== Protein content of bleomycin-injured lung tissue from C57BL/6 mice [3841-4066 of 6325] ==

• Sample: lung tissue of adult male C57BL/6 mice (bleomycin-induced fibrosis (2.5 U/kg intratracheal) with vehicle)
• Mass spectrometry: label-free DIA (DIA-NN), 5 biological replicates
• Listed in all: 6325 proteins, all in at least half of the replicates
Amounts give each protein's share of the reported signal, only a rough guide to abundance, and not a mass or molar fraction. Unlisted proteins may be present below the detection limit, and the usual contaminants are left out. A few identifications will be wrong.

3841. Casp9 (Caspase-9) — 20 ppm
3842. Pds5b (Sister chromatid cohesion protein PDS5 homolog B) — 20 ppm
3843. Hs2st1 (Heparan sulfate 2-O-sulfotransferase 1) — 20 ppm
3844. Nmt2 (Glycylpeptide N-tetradecanoyltransferase 2) — 20 ppm
3845. Isy1 (Pre-mRNA-splicing factor ISY1 homolog) — 20 ppm
3846. Eipr1 (EARP and GARP complex-interacting protein 1) — 20 ppm
3847. Prp4k (Serine/threonine-protein kinase PRP4 homolog) — 20 ppm
3848. Nup107 (Nuclear pore complex protein Nup107) — 20 ppm
3849. Man2b2 (Epididymis-specific alpha-mannosidase) — 20 ppm
3850. Gatad2a (Transcriptional repressor p66 alpha) — 20 ppm
3851. Naa12 (N-terminal amino-acid N(alpha)-acetyltransferase NatA) — 20 ppm
3852. Fth1 (Ferritin heavy chain) — 20 ppm
3853. Sumf1 (Formylglycine-generating enzyme) — 20 ppm
3854. Nfkbia (NF-kappa-B inhibitor alpha) — 20 ppm
3855. Rmnd5a (E3 ubiquitin-protein ligase RMND5A) — 20 ppm
3856. Tcaf2 (TRPM8 channel-associated factor 2) — 20 ppm
3857. Myo9b (Unconventional myosin-IXb) — 20 ppm
3858. Nup214 (Nuclear pore complex protein Nup214) — 19 ppm
3859. Bcap29 (B-cell receptor-associated protein 29) — 19 ppm
3860. Dpysl4 (Dihydropyrimidinase-related protein 4) — 19 ppm
3861. Psmb9 (Proteasome subunit beta type-9) — 19 ppm
3862. Mgat2 (Alpha-1,6-mannosyl-glycoprotein 2-beta-N-acetylglucosaminyltransferase) — 19 ppm
3863. Tspo (Translocator protein) — 19 ppm
3864. Akt1 (RAC-alpha serine/threonine-protein kinase) — 19 ppm
3865. Sin3a (Paired amphipathic helix protein Sin3a) — 19 ppm
3866. Abcf2 (ATP-binding cassette sub-family F member 2) — 19 ppm
3867. Tmem100 (Transmembrane protein 100) — 19 ppm, seen in 4 of 5
3868. Camkk2 (Calcium/calmodulin-dependent protein kinase kinase 2) — 19 ppm
3869. Pdpr (Pyruvate dehydrogenase phosphatase regulatory subunit, mitochondrial) — 19 ppm
3870. Anapc2 (Anaphase-promoting complex subunit 2) — 19 ppm
3871. Slc38a10 (Solute carrier family 38 member 10) — 19 ppm
3872. Dcaf8 (DDB1- and CUL4-associated factor 8) — 19 ppm
3873. Tprg1l (Tumor protein p63-regulated gene 1-like protein) — 19 ppm
3874. Lrch4 (Leucine-rich repeat and calponin homology domain-containing protein 4) — 19 ppm
3875. Xrn1 (5'-3' exoribonuclease 1) — 19 ppm
3876. Nhp2 (H/ACA ribonucleoprotein complex subunit 2) — 19 ppm
3877. Pak4 (Serine/threonine-protein kinase PAK 4) — 19 ppm
3878. Pdzd2 (PDZ domain-containing protein 2) — 19 ppm
3879. Lratd2 (LRAT domain containing 1) — 19 ppm
3880. Vps37c (Vacuolar protein sorting-associated protein 37C) — 19 ppm
3881. Trappc4 (Trafficking protein particle complex subunit 4) — 19 ppm
3882. Stx3 (Syntaxin-3) — 19 ppm
3883. Itsn1 (Intersectin-1) — 19 ppm
3884. Degs1 (Sphingolipid delta(4)-desaturase DES1) — 19 ppm
3885. Larp7 (La-related protein 7) — 19 ppm
3886. Vps53 (Vacuolar protein sorting-associated protein 53 homolog) — 19 ppm
3887. Smc4 (Structural maintenance of chromosomes protein 4) — 19 ppm, seen in 4 of 5
3888. Spats2 (Spermatogenesis-associated serine-rich protein 2) — 19 ppm
3889. Shroom2 (Protein Shroom2) — 19 ppm
3890. Rab9a (Ras-related protein Rab-9A) — 19 ppm
3891. Reps2 (RalBP1-associated Eps domain-containing protein 2) — 19 ppm
3892. Cpd (Carboxypeptidase D) — 19 ppm
3893. Ralbp1 (RalA-binding protein 1) — 19 ppm
3894. Rasal2 (RAS protein activator like 2) — 19 ppm
3895. Ighg2c (Immunoglobulin heavy constant gamma 2C) — 19 ppm
3896. Ggact (Gamma-glutamylaminecyclotransferase) — 19 ppm
3897. Tmed3 (Transmembrane emp24 domain-containing protein 3) — 19 ppm
3898. Cdc23 (Cell division cycle protein 23 homolog) — 19 ppm
3899. Tp53rkb (EKC/KEOPS complex subunit Tp53rkb) — 19 ppm
3900. Prkd2 (Serine/threonine-protein kinase D2) — 19 ppm
3901. Nudt4 (Diphosphoinositol polyphosphate phosphohydrolase 2) — 19 ppm
3902. Daglb (Diacylglycerol lipase-beta) — 19 ppm
3903. Cpsf3 (Cleavage and polyadenylation specificity factor subunit 3) — 19 ppm
3904. Eloa (Elongin-A) — 19 ppm
3905. Wtap (Pre-mRNA-splicing regulator WTAP) — 19 ppm
3906. Mal2 (Protein MAL2) — 19 ppm
3907. Nop9 (Nucleolar protein 9) — 19 ppm
3908. Fam91a1 (Protein FAM91A1) — 19 ppm
3909. Smarcb1 (SWI/SNF-related matrix-associated actin-dependent regulator of chromatin subfamily B member 1) — 19 ppm
3910. Rhot2 (Mitochondrial Rho GTPase 2) — 19 ppm
3911. Vcpip1 (Deubiquitinating protein VCPIP1) — 19 ppm
3912. Srpk2 (SRSF protein kinase 2) — 19 ppm
3913. Exoc8 (Exocyst complex component 8) — 19 ppm
3914. Idua (Alpha-L-iduronidase) — 19 ppm
3915. Trpv2 (Transient receptor potential cation channel subfamily V member 2) — 19 ppm
3916. Pkn1 (Serine/threonine-protein kinase N1) — 19 ppm
3917. Exoc7 (Exocyst complex component 7) — 19 ppm
3918. H2bc7/H2bc14/H2bc1/… (Histone H2B type 1-F/J/L) — 19 ppm
3919. Kank4 (KN motif and ankyrin repeat domain-containing protein 4) — 19 ppm
3920. Inppl1 (Phosphatidylinositol 3,4,5-trisphosphate 5-phosphatase 2) — 19 ppm
3921. Zfr (Zinc finger RNA-binding protein) — 19 ppm
3922. Kcnab2 (Voltage-gated potassium channel subunit beta-2) — 19 ppm
3923. Commd5 (COMM domain-containing protein 5) — 19 ppm
3924. Coa7 (Cytochrome c oxidase assembly factor 7) — 19 ppm
3925. Clip2 (CAP-Gly domain-containing linker protein 2) — 19 ppm
3926. Pbxip1 (Pre-B-cell leukemia transcription factor-interacting protein 1) — 19 ppm
3927. Fgr (Tyrosine-protein kinase Fgr) — 19 ppm
3928. Wdr13 (WD repeat-containing protein 13) — 19 ppm
3929. Hccs (Holocytochrome c-type synthase) — 19 ppm
3930. Ephx2 (Bifunctional epoxide hydrolase 2) — 19 ppm
3931. Smyd5 (Protein-lysine N-trimethyltransferase SMYD5) — 19 ppm
3932. Tbc1d17 (TBC1 domain family member 17) — 19 ppm
3933. Timm9 (Mitochondrial import inner membrane translocase subunit Tim9) — 19 ppm
3934. Gja1 (Gap junction alpha-1 protein) — 19 ppm
3935. Ubl5 (Ubiquitin-like protein 5) — 19 ppm
3936. Triap1 (TP53-regulated inhibitor of apoptosis 1) — 19 ppm
3937. Mcts1 (Malignant T-cell-amplified sequence 1) — 19 ppm
3938. Itpkb (Kinase) — 19 ppm
3939. Smarcc1 (SWI/SNF complex subunit SMARCC1) — 19 ppm
3940. Heatr3 (HEAT repeat-containing protein 3) — 19 ppm
3941. Dlg4/Dlg1/Dlg2 (Disks large homolog 4) — 19 ppm, seen in 4 of 5
3942. Agpat1 (1-acyl-sn-glycerol-3-phosphate acyltransferase alpha) — 19 ppm, seen in 4 of 5
3943. Mustn1 (Musculoskeletal embryonic nuclear protein 1) — 19 ppm, seen in 4 of 5
3944. Mier1 (Mesoderm induction early response protein 1) — 19 ppm
3945. Cdk4 (Cyclin-dependent kinase 4) — 19 ppm
3946. Stk26/Stk24 (Serine/threonine-protein kinase 26) — 18 ppm
3947. Srsf10 (Serine/arginine-rich splicing factor 10) — 18 ppm
3948. Tbc1d13 (TBC1 domain family member 13) — 18 ppm
3949. Clcn7 (H(+)/Cl(-) exchange transporter 7) — 18 ppm
3950. Ddhd2 (Triacylglycerol hydrolase DDHD2) — 18 ppm
3951. Rnf31 (E3 ubiquitin-protein ligase RNF31) — 18 ppm
3952. Sardh (Sarcosine dehydrogenase, mitochondrial) — 18 ppm
3953. Commd4 (COMM domain-containing protein 4) — 18 ppm
3954. Tek (Angiopoietin-1 receptor) — 18 ppm
3955. Cluap1 (Clusterin-associated protein 1) — 18 ppm
3956. Arid1a (AT-rich interactive domain-containing protein 1A) — 18 ppm
3957. Gpc1 (Glypican-1) — 18 ppm
3958. Rnf214 (RING finger protein 214) — 18 ppm
3959. Jpt1 (Jupiter microtubule associated homolog 1) — 18 ppm
3960. Arl2 (ADP-ribosylation factor-like protein 2) — 18 ppm
3961. Itm2c (Integral membrane protein 2C) — 18 ppm
3962. Dis3l2 (DIS3-like exonuclease 2) — 18 ppm
3963. Pam (Peptidyl-glycine alpha-amidating monooxygenase) — 18 ppm
3964. Tulp3 (Tubby-related protein 3) — 18 ppm
3965. Cdc26 (Anaphase-promoting complex subunit CDC26) — 18 ppm
3966. Arhgef25 (Rho guanine nucleotide exchange factor 25) — 18 ppm
3967. Pip5k1a (Phosphatidylinositol 4-phosphate 5-kinase type-1 alpha) — 18 ppm
3968. Elac2 (Zinc phosphodiesterase ELAC protein 2) — 18 ppm
3969. Dnajc1 (DnaJ homolog subfamily C member 1) — 18 ppm
3970. Zswim8 (Zinc finger SWIM domain-containing protein 8) — 18 ppm
3971. Pxk (PX domain-containing protein kinase-like protein) — 18 ppm
3972. Eif2b5 (Translation initiation factor eIF2B subunit epsilon) — 18 ppm
3973. Ranbp9 (Ran-binding protein 9) — 18 ppm
3974. Ccdc25 (Coiled-coil domain-containing protein 25) — 18 ppm
3975. Aamp (Angio-associated migratory cell protein) — 18 ppm
3976. Fntb (Protein farnesyltransferase subunit beta) — 18 ppm
3977. Taco1 (Translational activator of cytochrome c oxidase 1) — 18 ppm
3978. Clasp1 (CLIP-associating protein 1) — 18 ppm
3979. Ankhd1 (Ankyrin repeat and KH domain containing 1) — 18 ppm
3980. Acp5 (Tartrate-resistant acid phosphatase type 5) — 18 ppm
3981. Cdk16/Cdk18/Cdk17 (Cyclin-dependent kinase 16) — 18 ppm
3982. Cox7a1 (Cytochrome c oxidase subunit 7A1, mitochondrial) — 18 ppm
3983. Golm2 (Protein GOLM2) — 18 ppm
3984. Stard8 (StAR-related lipid transfer protein 8) — 18 ppm
3985. Commd1 (COMM domain-containing protein 1) — 18 ppm
3986. Polr2d (DNA-directed RNA polymerase II subunit RPB4) — 18 ppm
3987. Nmd3 (60S ribosomal export protein NMD3) — 18 ppm
3988. Prpsap2 (Phosphoribosyl pyrophosphate synthase-associated protein 2) — 18 ppm
3989. Wdr5 (WD repeat-containing protein 5) — 18 ppm
3990. Adi1 (Acireductone dioxygenase) — 18 ppm
3991. Wwc2 (Protein WWC2) — 18 ppm
3992. Fbxo4 (F-box only protein 4) — 18 ppm
3993. Acss3 (Acyl-CoA synthetase short-chain family member 3, mitochondrial) — 18 ppm
3994. Snx7 (Sorting nexin-7) — 18 ppm
3995. Poglut1 (Protein O-glucosyltransferase 1) — 18 ppm
3996. Nfib (Nuclear factor 1 B-type) — 18 ppm
3997. Trappc10 (Trafficking protein particle complex subunit 10) — 18 ppm
3998. Pcf11 (Pre-mRNA cleavage complex 2 protein Pcf11) — 18 ppm
3999. Sf3b6 (Splicing factor 3B subunit 6) — 18 ppm
4000. Trim21 (E3 ubiquitin-protein ligase TRIM21) — 18 ppm
4001. Mcmbp (Mini-chromosome maintenance complex-binding protein) — 18 ppm
4002. Oasl2 (2'-5'-oligoadenylate synthase-like protein 2) — 18 ppm
4003. Ptprb (Receptor-type tyrosine-protein phosphatase beta) — 18 ppm
4004. Prpf6 (Pre-mRNA-processing factor 6) — 18 ppm
4005. Ddx18 (ATP-dependent RNA helicase DDX18) — 18 ppm
4006. Msh6 (DNA mismatch repair protein Msh6) — 18 ppm
4007. Rab24 (Ras-related protein Rab-24) — 18 ppm
4008. Akt2 (RAC-beta serine/threonine-protein kinase) — 18 ppm
4009. Cstf3 (Cleavage stimulation factor subunit 3) — 18 ppm
4010. Scgb3a1 (Secretoglobin family 3A member 1) — 18 ppm
4011. Pts (6-pyruvoyl tetrahydrobiopterin synthase) — 18 ppm
4012. Cops7b (COP9 signalosome complex subunit 7b) — 18 ppm
4013. Dtymk (Thymidylate kinase) — 18 ppm
4014. Strn4 (Striatin-4) — 18 ppm
4015. Mbd2 (Methyl-CpG-binding domain protein 2) — 18 ppm
4016. Procr (Endothelial protein C receptor) — 18 ppm
4017. Ift81 (Intraflagellar transport protein 81 homolog) — 18 ppm
4018. Zfand1 (AN1-type zinc finger protein 1) — 18 ppm
4019. Dnm1 (Dynamin-1) — 18 ppm
4020. Ppp2r5c (Serine/threonine-protein phosphatase 2A 56 kDa regulatory subunit gamma isoform) — 18 ppm
4021. Ugt1a2/Ugt1a9/Ugt1a1/… (UDP-glucuronosyltransferase 1-2) — 18 ppm, seen in 4 of 5
4022. Tbc1d5 (TBC1 domain family member 5) — 18 ppm
4023. Vsnl1 (Visinin-like protein 1) — 18 ppm
4024. Pard3 (Partitioning defective 3 homolog) — 18 ppm
4025. Pik3c2a (Phosphatidylinositol 4-phosphate 3-kinase C2 domain-containing subunit alpha) — 18 ppm
4026. Met (Hepatocyte growth factor receptor) — 18 ppm, seen in 4 of 5
4027. Cys1 (Cystin-1) — 18 ppm
4028. Gatm (Glycine amidinotransferase, mitochondrial) — 18 ppm
4029. Cd5l (CD5 antigen-like) — 18 ppm
4030. Nup205 (Nucleoporin 205) — 18 ppm
4031. Tsen15 (tRNA-splicing endonuclease subunit Sen15) — 18 ppm
4032. Scamp1 (Secretory carrier-associated membrane protein 1) — 18 ppm
4033. Pam16 (Mitochondrial import inner membrane translocase subunit TIM16) — 18 ppm
4034. Scarb1 (Scavenger receptor class B member 1) — 18 ppm, seen in 4 of 5
4035. Diablo (Diablo IAP-binding mitochondrial protein) — 18 ppm
4036. Arhgef5 (Rho guanine nucleotide exchange factor 5) — 18 ppm
4037. Hspb6 (Heat shock protein beta-6) — 18 ppm
4038. Relch (RAB11-binding protein RELCH) — 18 ppm
4039. Rbks (Ribokinase) — 18 ppm
4040. Rabac1 (Prenylated Rab acceptor protein 1) — 18 ppm
4041. Mfsd10 (Major facilitator superfamily domain-containing protein 10) — 18 ppm
4042. Osgep (tRNA N6-adenosine threonylcarbamoyltransferase) — 17 ppm
4043. Usp39 (Ubiquitin carboxyl-terminal hydrolase 39) — 17 ppm
4044. Oard1 (ADP-ribose glycohydrolase OARD1) — 17 ppm
4045. Rbp4 (Retinol-binding protein 4) — 17 ppm, seen in 3 of 5
4046. Tusc3 (Dolichyl-diphosphooligosaccharide--protein glycosyltransferase subunit TUSC3) — 17 ppm
4047. Gne (Bifunctional UDP-N-acetylglucosamine 2-epimerase/N-acetylmannosamine kinase) — 17 ppm
4048. Smug1 (Single-strand selective monofunctional uracil DNA glycosylase) — 17 ppm
4049. Cdk5 (Cyclin-dependent kinase 5) — 17 ppm
4050. Mrps23 (Small ribosomal subunit protein mS23) — 17 ppm
4051. Hmgcs2 (Hydroxymethylglutaryl-CoA synthase, mitochondrial) — 17 ppm
4052. Zc3h4 (Zinc finger CCCH domain-containing protein 4) — 17 ppm
4053. Micu1 (Calcium uptake protein 1, mitochondrial) — 17 ppm
4054. Rapgef6 (Rap guanine nucleotide exchange factor (GEF) 6) — 17 ppm
4055. Slc43a1 (Large neutral amino acids transporter small subunit 3) — 17 ppm
4056. Tigar (Fructose-2,6-bisphosphatase TIGAR) — 17 ppm
4057. Zfand6 (AN1-type zinc finger protein 6) — 17 ppm
4058. Ankle2 (Ankyrin repeat and LEM domain-containing protein 2) — 17 ppm
4059. Gab2 (GRB2-associated-binding protein 2) — 17 ppm
4060. Vma22 (Vacuolar ATPase assembly protein VMA22) — 17 ppm
4061. Sh3pxd2a (SH3 and PX domain-containing protein 2A) — 17 ppm
4062. Dpep2 (Dipeptidase 2) — 17 ppm, seen in 4 of 5
4063. Mrps7 (Small ribosomal subunit protein uS7m) — 17 ppm
4064. Prtn3 (Myeloblastin) — 17 ppm, seen in 3 of 5
4065. Ubr2 (E3 ubiquitin-protein ligase UBR2) — 17 ppm
4066. Acbd6 (Acyl-CoA-binding domain-containing protein 6) — 17 ppm